Coniferin

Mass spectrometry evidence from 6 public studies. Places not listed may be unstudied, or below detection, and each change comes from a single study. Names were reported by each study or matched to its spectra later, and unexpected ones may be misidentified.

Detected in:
- edible part (Allium sativum): 1 study
- bulb (Allium sativum): 1 study
- inflorescence (Arabidopsis thaliana): 1 study
- leaf (Arabidopsis thaliana): 1 study
- root (Arabidopsis thaliana): 1 study
- seedling (Brassica napus with Plasmodiophora brassicae): 1 study
- edible part (Capsicum annuum): 1 study
- edible part (Daucus carota): 1 study
- fruit (Eriobotrya japonica): 1 study
- edible part (Fragaria x ananassa): 1 study
- fruit (Fragaria x ananassa): 1 study
- leaf (Lactuca sativa): 1 study
- edible part (Malus domestica): 1 study
- fruit (Malus domestica): 1 study
- edible part (Ocimum basilicum): 1 study
- leaf (Ocimum basilicum): 1 study
- leaf (Oryza sativa): 1 study
- fruit (Prunus armeniaca): 1 study
- edible part (Prunus persica): 1 study
- edible part (Solanum lycopersicum): 1 study
- fruit (Solanum lycopersicum): 1 study
- edible part (Spinacia oleracea): 1 study